# Signal transduction protein (ZMO0686), Zymomonas mobilis

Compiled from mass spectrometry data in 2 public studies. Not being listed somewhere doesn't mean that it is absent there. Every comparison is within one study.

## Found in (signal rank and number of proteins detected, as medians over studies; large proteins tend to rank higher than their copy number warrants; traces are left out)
* cultured cells: #1000 of 1600 (1 study)

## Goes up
* cell pellets of Zymomonas mobilis ZM4 expressing Caulobacter crescentus glycosyl hydrolase GH3; cellobiose-adapted growth vs glucose growth: 2× (n=3)

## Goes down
* extracellular fraction (culture supernatant) of Zymomonas mobilis ZM4 expressing Caulobacter crescentus glycosyl hydrolase GH3; cellobiose-adapted growth vs glucose growth: 2.7× (n=3)
* extracellular fraction (culture supernatant) of Zymomonas mobilis ZM4 expressing Caulobacter crescentus glycosyl hydrolase GH3; sucrose-adapted growth vs glucose growth: 2.7× (n=3)